Homo sapiens CD1D (Antigen-presenting glycoprotein CD1d)

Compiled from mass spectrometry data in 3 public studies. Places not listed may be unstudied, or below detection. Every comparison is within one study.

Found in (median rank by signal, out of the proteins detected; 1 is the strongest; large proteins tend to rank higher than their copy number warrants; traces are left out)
- NB4 cells: rank 2400 of 3800 (1 study)

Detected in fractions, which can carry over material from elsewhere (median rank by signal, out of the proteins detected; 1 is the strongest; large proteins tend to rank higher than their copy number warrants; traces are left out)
- myeloma plasma cells, cell surface: rank 290 of 2000 (1 study)

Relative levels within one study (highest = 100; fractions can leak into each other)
- Jurkat cells 100, COG-LL-317 cells 71, MOLT-3 cells 57, PF-382 cells 42, down to COG-LL-394h cells 3